# Caenorhabditis elegans RanBD1 domain-containing protein (CELE_Y75B8A.25)

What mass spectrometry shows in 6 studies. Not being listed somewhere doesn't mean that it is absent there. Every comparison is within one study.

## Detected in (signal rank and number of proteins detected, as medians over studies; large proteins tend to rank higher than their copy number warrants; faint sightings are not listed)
• whole animal | rank 3500 of 6000 (1 study)
• young adult | rank 3300 of 5200 (2 studies, 3200 to 3300)

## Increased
• 200 µg/mL silica nanoparticles vs water mock control — whole 4-day-old adult Caenorhabditis elegans EG1285 unc-47p::GFP GABAergic reporter worms — 1.8x (n=6)

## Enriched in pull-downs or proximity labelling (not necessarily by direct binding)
• DAF-16::TurboID pull-down vs control line pull-down, wild-type background — streptavidin pull-downs of biotinylated proteins from whole Caenorhabditis elegans animals — 730x (n=3)
• DAF-16::TurboID pull-down in daf-2(e1370) vs control line pull-down — streptavidin pull-downs of biotinylated proteins from whole Caenorhabditis elegans animals — 1300x (n=3)
• TurboID::NPP-14 pull-down vs TurboID::PIE-1 3'UTR control — TurboID proximity-labelling pull-downs from adult Caenorhabditis elegans — 90x (n=3)